**Danio rerio fads2 – Acyl-CoA 6-desaturase**

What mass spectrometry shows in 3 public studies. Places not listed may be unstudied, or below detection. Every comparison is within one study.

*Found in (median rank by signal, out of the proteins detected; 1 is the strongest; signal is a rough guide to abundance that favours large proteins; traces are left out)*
retina  rank 600 of 1300 (1 study)
PAC2 cells  rank 1500 of 6400 (1 study)
liver  rank 2100 of 5200 (1 study)

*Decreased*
day 28 (late stationary phase) vs day 4 (early exponential phase), in zebrafish PAC2 embryonic cell line cultured cells: 1.5× (n=3)
day 18 (early stationary phase) vs day 7 (mid-exponential phase), in zebrafish PAC2 embryonic cell line cultured cells: 4.4× (n=3)